ribose-phosphate diphosphokinase (Prps1l1), Rattus norvegicus [M0RBK1]

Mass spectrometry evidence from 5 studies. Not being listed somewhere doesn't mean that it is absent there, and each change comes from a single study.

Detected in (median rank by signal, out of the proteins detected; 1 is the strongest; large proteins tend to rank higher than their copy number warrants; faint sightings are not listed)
- INS-1E cells	no. 1200 of 10000 (1 study)
- R28 cells	no. 1500 of 4200 (1 study)
- bone marrow mesenchymal stromal cells	no. 2000 of 7300 (1 study)
- testis	no. 1600 of 4400 (2 studies, 1100 to 2100)

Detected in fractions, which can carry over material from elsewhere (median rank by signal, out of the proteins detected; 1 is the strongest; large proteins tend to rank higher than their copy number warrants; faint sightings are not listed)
- INS-1E cells, cytoplasm	no. 420 of 6800 (1 study)

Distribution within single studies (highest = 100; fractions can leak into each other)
- testis 100
- fractions of INS-1E cells: cytoplasm 100, whole 23, nucleus 6, membranes 5

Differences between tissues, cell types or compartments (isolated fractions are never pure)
- Rattus norvegicus INS-1E cells | cytoplasm vs total lysate | 3.3× higher (n=3)
- Rattus norvegicus INS-1E cells | membrane fraction vs total lysate | 6.1× lower (n=3)
- Rattus norvegicus INS-1E cells | nucleus vs total lysate | 4× lower (n=3)
- Rattus norvegicus | testis vs kidney | quantified only in testis (n=4)